FRZB – Secreted frizzled-related protein 3, Equus caballus

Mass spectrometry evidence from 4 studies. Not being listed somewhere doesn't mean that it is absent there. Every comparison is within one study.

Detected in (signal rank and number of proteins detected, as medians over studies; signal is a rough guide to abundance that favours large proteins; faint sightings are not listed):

  articular cartilage | #88 of 3000 (1 study)
  synovial fluid | #340 of 670 (1 study)
  deep digital flexor tendon | #1100 of 3900 (1 study)
  common digital extensor tendon | #1600 of 3800 (1 study)
  superficial digital flexor tendon | #1900 of 4600 (1 study)
  right ventricle | #2800 of 4600 (1 study)
  left ventricle | #3100 of 4500 (1 study)
  right atrium | #3300 of 4800 (1 study)

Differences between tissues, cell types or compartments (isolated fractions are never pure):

  deep digital flexor tendon vs common digital extensor tendon — Equus caballus — 1.7× higher (n=19)